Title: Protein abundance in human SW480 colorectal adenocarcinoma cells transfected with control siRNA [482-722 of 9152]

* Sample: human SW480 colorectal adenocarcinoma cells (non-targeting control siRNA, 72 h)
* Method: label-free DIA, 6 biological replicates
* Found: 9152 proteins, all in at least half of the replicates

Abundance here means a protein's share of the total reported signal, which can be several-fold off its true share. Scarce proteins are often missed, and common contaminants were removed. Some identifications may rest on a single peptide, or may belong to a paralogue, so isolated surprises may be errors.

482. Serine/arginine-rich splicing factor 6 (SRSF6) [Q13247]; 0.043%
483. THO complex subunit 4 (ALYREF) [Q86V81]; 0.042%
484. Membrane-associated progesterone receptor component 2 (PGRMC2) [O15173]; 0.042%
485. Proteasome subunit beta type-2 (PSMB2) [P49721]; 0.042%
486. Cell cycle and apoptosis regulator protein 2 (CCAR2) [Q8N163]; 0.042%
487. 14-3-3 protein eta (YWHAH) [Q04917]; 0.042%
488. Large ribosomal subunit protein uL29 (RPL35) [P42766]; 0.042%
489. Proteasome activator complex subunit 3 (PSME3) [P61289]; 0.042%
490. Small nuclear ribonucleoprotein-associated proteins B and B' (SNRPB) [P14678]; 0.042%
491. Spliceosome RNA helicase DDX39B (DDX39B) [Q13838]; 0.042%
492. Protein arginine N-methyltransferase 1 (PRMT1) [Q99873]; 0.042%
493. Copine-1 (CPNE1) [Q99829]; 0.042%
494. Lupus La protein (SSB) [P05455]; 0.042%
495. Breast cancer type 2 susceptibility protein (BRCA2) [P51587]; 0.042%
496. Nucleolar RNA helicase 2 (DDX21) [Q9NR30]; 0.041%
497. Proteasome activator complex subunit 2 (PSME2) [Q9UL46]; 0.041%
498. Lamina-associated polypeptide 2, isoform alpha (TMPO) [P42166]; 0.041%
499. Large ribosomal subunit protein eL32 (RPL32) [P62910]; 0.041%
500. Parathymosin (PTMS) [P20962]; 0.041%
501. Na(+)/H(+) exchange regulatory cofactor NHE-RF1 (NHERF1) [O14745]; 0.041%
502. RNA-binding protein EWS (EWSR1) [Q01844]; 0.041%
503. Proteasome subunit alpha type-5 (PSMA5) [P28066]; 0.041%
504. Importin subunit beta-1 (KPNB1) [Q14974]; 0.041%
505. Eukaryotic translation initiation factor 3 subunit I (EIF3I) [Q13347]; 0.04%
506. Serine/threonine-protein kinase 24 (STK24) [Q9Y6E0]; 0.04%
507. Gamma-soluble NSF attachment protein (NAPG) [Q99747]; 0.04%
508. Hepatoma-derived growth factor (HDGF) [P51858]; 0.04%
509. Insulin-like growth factor 2 mRNA-binding protein 2 (IGF2BP2) [Q9Y6M1]; 0.04%
510. Glutamine--tRNA ligase (QARS1) [P47897]; 0.04%
511. DNA damage-binding protein 1 (DDB1) [Q16531]; 0.04%
512. Tubulin alpha-3E chain (TUBA3E) [Q6PEY2]; 0.04%
513. Neutral alpha-glucosidase AB (GANAB) [Q14697]; 0.04%
514. Barrier-to-autointegration factor (BANF1) [O75531]; 0.04%
515. S-adenosylmethionine synthase isoform type-2 (MAT2A) [P31153]; 0.04%
516. Eukaryotic translation initiation factor 6 (EIF6) [P56537]; 0.04%
517. Pre-mRNA-processing-splicing factor 8 (PRPF8) [Q6P2Q9]; 0.04%
518. Acylamino-acid-releasing enzyme (APEH) [P13798]; 0.039%
519. Ras-related protein Rap-1b (RAP1B) [P61224]; 0.039%
520. Cystatin-S (CST4) [P01036]; 0.039%
521. Amino acid transporter heavy chain SLC3A2 (SLC3A2) [P08195]; 0.039%
522. Far upstream element-binding protein 2 (KHSRP) [Q92945]; 0.039%
523. ATP synthase peripheral stalk subunit d, mitochondrial (ATP5PD) [O75947]; 0.039%
524. Cathepsin B (CTSB) [P07858]; 0.039%
525. Trifunctional purine biosynthetic protein adenosine-3 (GART) [P22102]; 0.039%
526. Cyclin-dependent kinase 1 (CDK1) [P06493]; 0.039%
527. Vesicle-associated membrane protein-associated protein A (VAPA) [Q9P0L0]; 0.039%
528. Coronin-1C (CORO1C) [Q9ULV4]; 0.039%
529. U1 small nuclear ribonucleoprotein 70 kDa (SNRNP70) [P08621]; 0.039%
530. Replication protein A 70 kDa DNA-binding subunit (RPA1) [P27694]; 0.039%
531. Intercellular adhesion molecule 1 (ICAM1) [P05362]; 0.039%
532. Unconventional myosin-Ic (MYO1C) [O00159]; 0.038%
533. Cytochrome b5 type B (CYB5B) [O43169]; 0.038%
534. Histone H2A type 2-B (H2AC21) [Q8IUE6]; 0.038%
535. Splicing factor 3B subunit 2 (SF3B2) [Q13435]; 0.038%
536. Eukaryotic translation initiation factor 3 subunit E (EIF3E) [P60228]; 0.038%
537. 26S proteasome non-ATPase regulatory subunit 1 (PSMD1) [Q99460]; 0.038%
538. Proteasome subunit alpha type-3 (PSMA3) [P25788]; 0.038%
539. Heat shock protein 75 kDa, mitochondrial (TRAP1) [Q12931]; 0.038%
540. U1 small nuclear ribonucleoprotein A (SNRPA) [P09012]; 0.038%
541. Actin-related protein 3 (ACTR3) [P61158]; 0.038%
542. 28 kDa heat- and acid-stable phosphoprotein (PDAP1) [Q13442]; 0.038%
543. ELAV-like protein 1 (ELAVL1) [Q15717]; 0.038%
544. Jupiter microtubule associated homolog 2 (JPT2) [Q9H910]; 0.038%
545. Eukaryotic translation initiation factor 3 subunit J (EIF3J) [O75822]; 0.038%
546. 26S proteasome non-ATPase regulatory subunit 11 (PSMD11) [O00231]; 0.038%
547. Synaptic vesicle membrane protein VAT-1 homolog (VAT1) [Q99536]; 0.038%
548. Eukaryotic translation initiation factor 4B (EIF4B) [P23588]; 0.038%
549. Serine/arginine-rich splicing factor 2 (SRSF2) [Q01130]; 0.037%
550. Cysteine and glycine-rich protein 1 (CSRP1) [P21291]; 0.037%
551. Myb-binding protein 1A (MYBBP1A) [Q9BQG0]; 0.037%
552. Heterogeneous nuclear ribonucleoprotein L (HNRNPL) [P14866]; 0.037%
553. Small ribosomal subunit protein eS27 (RPS27) [P42677]; 0.037%
554. Small nuclear ribonucleoprotein Sm D1 (SNRPD1) [P62314]; 0.037%
555. DNA replication licensing factor MCM6 (MCM6) [Q14566]; 0.037%
556. Signal peptide peptidase (HM13) [Q8TCT9]; 0.037%
557. Septin-11 (SEPTIN11) [Q9NVA2]; 0.037%
558. E3 ubiquitin-protein ligase HUWE1 (HUWE1) [Q7Z6Z7]; 0.037%
559. Isoleucine--tRNA ligase, cytoplasmic (IARS1) [P41252]; 0.037%
560. Elongation factor 1-alpha 2 (EEF1A2) [Q05639]; 0.037%
561. Small ribosomal subunit protein eS17 (RPS17) [P08708]; 0.037%
562. Lamin-B1 (LMNB1) [P20700]; 0.037%
563. Lysosome-associated membrane glycoprotein 2 (LAMP2) [P13473]; 0.037%
564. 3-beta-hydroxysteroid-Delta(8),Delta(7)-isomerase (EBP) [Q15125]; 0.037%
565. Ras GTPase-activating protein-binding protein 2 (G3BP2) [Q9UN86]; 0.036%
566. ADP/ATP translocase 1 (SLC25A4) [P12235]; 0.036%
567. Glutamate dehydrogenase 1, mitochondrial (GLUD1) [P00367]; 0.036%
568. Tubulin-specific chaperone A (TBCA) [O75347]; 0.036%
569. Large ribosomal subunit protein eL39 (RPL39/RPL39P5) [P62891]; 0.036%
570. Single-stranded DNA-binding protein, mitochondrial (SSBP1) [Q04837]; 0.036%
571. Membrane-associated progesterone receptor component 1 (PGRMC1) [O00264]; 0.036%
572. Dihydrolipoyllysine-residue succinyltransferase component of 2-oxoglutarate dehydrogenase complex, mitochondrial (DLST) [P36957]; 0.036%
573. Acyl-coenzyme A thioesterase 9, mitochondrial (ACOT9) [Q9Y305]; 0.036%
574. Acidic leucine-rich nuclear phosphoprotein 32 family member A (ANP32A) [P39687]; 0.036%
575. UV excision repair protein RAD23 homolog A (RAD23A) [P54725]; 0.036%
576. Probable ATP-dependent RNA helicase DDX6 (DDX6) [P26196]; 0.036%
577. Large ribosomal subunit protein eL42 (RPL36A) [P83881]; 0.036%
578. Serine/threonine-protein phosphatase 2A catalytic subunit alpha isoform (PPP2CA) [P67775]; 0.036%
579. Prosaposin (PSAP) [P07602]; 0.036%
580. Importin-5 (IPO5) [O00410]; 0.036%
581. Proteasome subunit beta type-7 (PSMB7) [Q99436]; 0.036%
582. Heterogeneous nuclear ribonucleoprotein U-like protein 2 (HNRNPUL2) [Q1KMD3]; 0.036%
583. RNA-splicing ligase RtcB homolog (RTCB) [Q9Y3I0]; 0.036%
584. General transcription factor II-I (GTF2I) [P78347]; 0.036%
585. MOB kinase activator 1B (MOB1B) [Q7L9L4]; 0.036%
586. Mitotic checkpoint protein BUB3 (BUB3) [O43684]; 0.036%
587. Sterol-4-alpha-carboxylate 3-dehydrogenase, decarboxylating (NSDHL) [Q15738]; 0.036%
588. Delta(24)-sterol reductase (DHCR24) [Q15392]; 0.036%
589. ATP-dependent RNA helicase DDX19A (DDX19A) [Q9NUU7]; 0.036%
590. Pyruvate dehydrogenase E1 component subunit alpha, somatic form, mitochondrial (PDHA1) [P08559]; 0.036%
591. Scaffold attachment factor B1 (SAFB) [Q15424]; 0.035%
592. Eukaryotic translation initiation factor 3 subunit A (EIF3A) [Q14152]; 0.035%
593. Cytochrome b-c1 complex subunit 1, mitochondrial (UQCRC1) [P31930]; 0.035%
594. Eukaryotic translation initiation factor 3 subunit K (EIF3K) [Q9UBQ5]; 0.035%
595. Serine/threonine-protein phosphatase 2A 65 kDa regulatory subunit A alpha isoform (PPP2R1A) [P30153]; 0.035%
596. Thyroid hormone receptor-associated protein 3 (THRAP3) [Q9Y2W1]; 0.035%
597. Mitochondrial import receptor subunit TOM40 homolog (TOMM40) [O96008]; 0.035%
598. FACT complex subunit SPT16 (SUPT16H) [Q9Y5B9]; 0.035%
599. Serpin H1 (SERPINH1) [P50454]; 0.035%
600. 7-dehydrocholesterol reductase (DHCR7) [Q9UBM7]; 0.035%
601. Ran-specific GTPase-activating protein (RANBP1) [P43487]; 0.035%
602. Splicing factor 3A subunit 3 (SF3A3) [Q12874]; 0.035%
603. SERPINE1 mRNA-binding protein 1 (SERBP1) [Q8NC51]; 0.035%
604. ATPase family AAA domain-containing protein 3A (ATAD3A) [Q9NVI7]; 0.034%
605. DNA repair nuclease/redox regulator APEX1 (APEX1) [P27695]; 0.034%
606. Histone H3-7 (H3-7) [Q5TEC6]; 0.034%
607. Small nuclear ribonucleoprotein Sm D2 (SNRPD2) [P62316]; 0.034%
608. Exportin-1 (XPO1) [O14980]; 0.034%
609. Glutaminase kidney isoform, mitochondrial (GLS) [O94925]; 0.034%
610. Pre-mRNA-processing factor 19 (PRPF19) [Q9UMS4]; 0.034%
611. Cathepsin D (CTSD) [P07339]; 0.034%
612. Small ribosomal subunit protein mS27 (MRPS27) [Q92552]; 0.034%
613. Prefoldin subunit 1 (PFDN1) [O60925]; 0.034%
614. Adenosine 5'-monophosphoramidase HINT1 (HINT1) [P49773]; 0.034%
615. Ribose-phosphate pyrophosphokinase 2 (PRPS2) [P11908]; 0.034%
616. Serine--tRNA ligase, cytoplasmic (SARS1) [P49591]; 0.034%
617. Eukaryotic translation elongation factor 1 epsilon-1 (EEF1E1) [O43324]; 0.033%
618. Fatty acid-binding protein 5 (FABP5) [Q01469]; 0.033%
619. SRA stem-loop-interacting RNA-binding protein, mitochondrial (SLIRP) [Q9GZT3]; 0.033%
620. UDP-glucose 6-dehydrogenase (UGDH) [O60701]; 0.033%
621. Eukaryotic translation initiation factor 3 subunit G (EIF3G) [O75821]; 0.033%
622. V-type proton ATPase catalytic subunit A (ATP6V1A) [P38606]; 0.033%
623. Activator of 90 kDa heat shock protein ATPase homolog 1 (AHSA1) [O95433]; 0.033%
624. U2 snRNP-associated SURP motif-containing protein (U2SURP) [O15042]; 0.033%
625. Peptidyl-prolyl cis-trans isomerase FKBP1A (FKBP1A) [P62942]; 0.033%
626. S-adenosylhomocysteine hydrolase-like protein 1 (AHCYL1) [O43865]; 0.033%
627. Actin-related protein 2/3 complex subunit 5-like protein (ARPC5L) [Q9BPX5]; 0.033%
628. Mitochondrial adenyl nucleotide antiporter SLC25A24 (SLC25A24) [Q6NUK1]; 0.033%
629. Ribosomal protein eS27-like (RPS27L) [Q71UM5]; 0.033%
630. eIF5-mimic protein 2 (BZW1) [Q7L1Q6]; 0.033%
631. Peptidyl-prolyl cis-trans isomerase FKBP3 (FKBP3) [Q00688]; 0.033%
632. Coatomer subunit alpha (COPA) [P53621]; 0.033%
633. Eukaryotic initiation factor 4A-III (EIF4A3) [P38919]; 0.033%
634. Endothelial differentiation-related factor 1 (EDF1) [O60869]; 0.033%
635. Thioredoxin reductase 1, cytoplasmic (TXNRD1) [Q16881]; 0.033%
636. Insulin-degrading enzyme (IDE) [P14735]; 0.033%
637. Nuclear migration protein nudC (NUDC) [Q9Y266]; 0.033%
638. Polyadenylate-binding protein 2 (PABPN1) [Q86U42]; 0.033%
639. Cullin-associated NEDD8-dissociated protein 1 (CAND1) [Q86VP6]; 0.033%
640. Nuclear receptor coactivator 5 (NCOA5) [Q9HCD5]; 0.033%
641. Peroxiredoxin-4 (PRDX4) [Q13162]; 0.033%
642. N-acylneuraminate cytidylyltransferase (CMAS) [Q8NFW8]; 0.033%
643. ADP-sugar pyrophosphatase (NUDT5) [Q9UKK9]; 0.032%
644. Programmed cell death protein 5 (PDCD5) [O14737]; 0.032%
645. Elongation factor G, mitochondrial (GFM1) [Q96RP9]; 0.032%
646. Histone deacetylase 1 (HDAC1) [Q13547]; 0.032%
647. Cytosolic acyl coenzyme A thioester hydrolase (ACOT7) [O00154]; 0.032%
648. GTP-binding protein Rheb (RHEB) [Q15382]; 0.032%
649. SAP domain-containing ribonucleoprotein (SARNP) [P82979]; 0.032%
650. Epithelial cell adhesion molecule (EPCAM) [P16422]; 0.032%
651. eIF5-mimic protein 1 (BZW2) [Q9Y6E2]; 0.032%
652. Programmed cell death protein 10 (PDCD10) [Q9BUL8]; 0.032%
653. Leukotriene A-4 hydrolase (LTA4H) [P09960]; 0.032%
654. Reticulon-4 (RTN4) [Q9NQC3]; 0.032%
655. Splicing factor 3B subunit 3 (SF3B3) [Q15393]; 0.032%
656. Macrophage-capping protein (CAPG) [P40121]; 0.032%
657. Mitochondrial 2-oxoglutarate/malate carrier protein (SLC25A11) [Q02978]; 0.032%
658. DnaJ homolog subfamily B member 1 (DNAJB1) [P25685]; 0.032%
659. Tyrosine-protein phosphatase non-receptor type 1 (PTPN1) [P18031]; 0.032%
660. Alpha-aminoadipic semialdehyde dehydrogenase (ALDH7A1) [P49419]; 0.032%
661. CTP synthase 1 (CTPS1) [P17812]; 0.032%
662. F-box-like/WD repeat-containing protein TBL1XR1 (TBL1XR1) [Q9BZK7]; 0.032%
663. Small ribosomal subunit protein uS19 (RPS15) [P62841]; 0.032%
664. Small ubiquitin-related modifier 1 (SUMO1) [P63165]; 0.032%
665. Hsp90 co-chaperone Cdc37 (CDC37) [Q16543]; 0.032%
666. 26S proteasome non-ATPase regulatory subunit 7 (PSMD7) [P51665]; 0.032%
667. Thioredoxin domain-containing protein 12 (TXNDC12) [O95881]; 0.031%
668. Ubiquitin carboxyl-terminal hydrolase 5 (USP5) [P45974]; 0.031%
669. LIM domain and actin-binding protein 1 (LIMA1) [Q9UHB6]; 0.031%
670. BolA-like protein 2 (BOLA2) [Q9H3K6]; 0.031%
671. Serine/threonine-protein kinase OSR1 (OXSR1) [O95747]; 0.031%
672. Junction plakoglobin (JUP) [P14923]; 0.031%
673. Trafficking protein particle complex subunit 3 (TRAPPC3) [O43617]; 0.031%
674. Stomatin-like protein 2, mitochondrial (STOML2) [Q9UJZ1]; 0.031%
675. Heterogeneous nuclear ribonucleoprotein H3 (HNRNPH3) [P31942]; 0.031%
676. 26S proteasome non-ATPase regulatory subunit 6 (PSMD6) [Q15008]; 0.031%
677. Deoxyuridine 5'-triphosphate nucleotidohydrolase, mitochondrial (DUT) [P33316]; 0.031%
678. GTP:AMP phosphotransferase AK3, mitochondrial (AK3) [Q9UIJ7]; 0.031%
679. Secernin-1 (SCRN1) [Q12765]; 0.031%
680. Creatine kinase B-type (CKB) [P12277]; 0.031%
681. Eukaryotic translation initiation factor 5B (EIF5B) [O60841]; 0.031%
682. F-actin-capping protein subunit beta (CAPZB) [P47756]; 0.031%
683. Jupiter microtubule associated homolog 1 (JPT1) [Q9UK76]; 0.031%
684. Nuclear pore complex protein Nup98-Nup96 (NUP98) [P52948]; 0.031%
685. Pyruvate dehydrogenase E1 component subunit beta, mitochondrial (PDHB) [P11177]; 0.031%
686. H/ACA ribonucleoprotein complex subunit 1 (GAR1) [Q9NY12]; 0.03%
687. Cathepsin Z (CTSZ) [Q9UBR2]; 0.03%
688. Coatomer subunit delta (ARCN1) [P48444]; 0.03%
689. SUMO-activating enzyme subunit 2 (UBA2) [Q9UBT2]; 0.03%
690. Aspartate aminotransferase, cytoplasmic (GOT1) [P17174]; 0.03%
691. DNA polymerase delta catalytic subunit (POLD1) [P28340]; 0.03%
692. ATP synthase F(0) complex subunit g, mitochondrial (ATP5MG) [O75964]; 0.03%
693. Small ubiquitin-related modifier 2 (SUMO2) [P61956]; 0.03%
694. Matrin-3 (MATR3) [P43243]; 0.03%
695. Glucosamine-6-phosphate deaminase 1 (GNPDA1) [P46926]; 0.03%
696. 26S proteasome regulatory subunit 10B (PSMC6) [P62333]; 0.03%
697. Cleavage and polyadenylation specificity factor subunit 5 (NUDT21) [O43809]; 0.03%
698. Chromodomain-helicase-DNA-binding protein 4 (CHD4) [Q14839]; 0.03%
699. Dihydropyrimidinase-related protein 2 (DPYSL2) [Q16555]; 0.03%
700. Serine/threonine-protein kinase PAK 2 (PAK2) [Q13177]; 0.03%
701. Protein phosphatase 1G (PPM1G) [O15355]; 0.03%
702. CAP-Gly domain-containing linker protein 1 (CLIP1) [P30622]; 0.03%
703. ATP synthase peripheral stalk subunit OSCP, mitochondrial (ATP5PO) [P48047]; 0.03%
704. Nuclear pore complex protein Nup93 (NUP93) [Q8N1F7]; 0.03%
705. Acetyl-CoA acetyltransferase, mitochondrial (ACAT1) [P24752]; 0.03%
706. B-cell receptor-associated protein 31 (BCAP31) [P51572]; 0.03%
707. Cytochrome b-c1 complex subunit 2, mitochondrial (UQCRC2) [P22695]; 0.03%
708. Proteasome subunit beta type-3 (PSMB3) [P49720]; 0.03%
709. ADP-ribosylation factor 6 (ARF6) [P62330]; 0.03%
710. Dolichyl-diphosphooligosaccharide--protein glycosyltransferase subunit 2 (RPN2) [P04844]; 0.03%
711. 26S proteasome non-ATPase regulatory subunit 3 (PSMD3) [O43242]; 0.03%
712. RNA-binding protein 14 (RBM14) [Q96PK6]; 0.029%
713. N-acetylneuraminate-9-phosphate synthase (NANS) [Q9NR45]; 0.029%
714. Adenylate kinase isoenzyme 1 (AK1) [P00568]; 0.029%
715. Nucleolar and coiled-body phosphoprotein 1 (NOLC1) [Q14978]; 0.029%
716. RNA-binding protein FUS (FUS) [P35637]; 0.029%
717. CD44 antigen (CD44) [P16070]; 0.029%
718. Eukaryotic translation initiation factor 3 subunit D (EIF3D) [O15371]; 0.029%
719. Hexokinase-1 (HK1) [P19367]; 0.029%
720. Lysosome-associated membrane glycoprotein 1 (LAMP1) [P11279]; 0.029%
721. Eukaryotic translation initiation factor 3 subunit F (EIF3F) [O00303]; 0.029%
722. Kinesin-1 heavy chain (KIF5B) [P33176]; 0.029%